## PC O-42:2

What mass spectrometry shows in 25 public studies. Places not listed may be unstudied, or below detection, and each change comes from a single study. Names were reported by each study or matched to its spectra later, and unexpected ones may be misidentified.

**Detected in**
* blood serum (Homo sapiens) — 4 studies
* liver (Mus musculus) — 3 studies
* blood plasma (Homo sapiens) — 2 studies
* blood plasma (Mus musculus) — 2 studies
* blood serum (Rattus norvegicus) — 2 studies
* blood serum (Bos taurus) — 1 study
* HEK293 cells (Homo sapiens) — 1 study
* BT-549 cells (Homo sapiens) — 1 study
* melanoma xenograft tumor (Homo sapiens with Mus musculus) — 1 study
* 22Rv1 cells (Homo sapiens) — 1 study
* induced pluripotent stem cells (Homo sapiens) — 1 study
* pluripotent stem cells (Homo sapiens) — 1 study
* definitive endoderm (Homo sapiens) — 1 study
* anterior foregut endoderm (Homo sapiens) — 1 study
* lung progenitor cells (Homo sapiens) — 1 study
* superior frontal grey matter (Homo sapiens) — 1 study
* superior frontal white matter (Homo sapiens) — 1 study
* superior parietal grey matter (Homo sapiens) — 1 study
* superior parietal white matter (Homo sapiens) — 1 study
* A375 cells (Homo sapiens) — 1 study
* MIA PaCa-2 cells (Homo sapiens) — 1 study
* frontal cortex (Homo sapiens) — 1 study
* blood (Homo sapiens) — 1 study
* C2C12 cells (Mus musculus) — 1 study
* blood serum (Mus musculus) — 1 study
* blood serum (Oncorhynchus mykiss) — 1 study
* blood plasma (Rattus norvegicus) — 1 study

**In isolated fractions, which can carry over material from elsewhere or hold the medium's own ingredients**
* endometrial mesenchymal stem cells, culture medium (Homo sapiens) — 1 study

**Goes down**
* plasma of mice bearing WM3000 human melanoma xenografts; long-chain triglyceride ketogenic diet vs control diet: 2.7× (n=12)
* plasma of mice bearing WM3000 human melanoma xenografts; LCT-MCT ketogenic diet vs control diet: 2.1× (n=12)
* human BT-549 breast cancer cells; ACSL1 siRNA vs non-targeting siRNA, both with vehicle: 1.7× (n=3)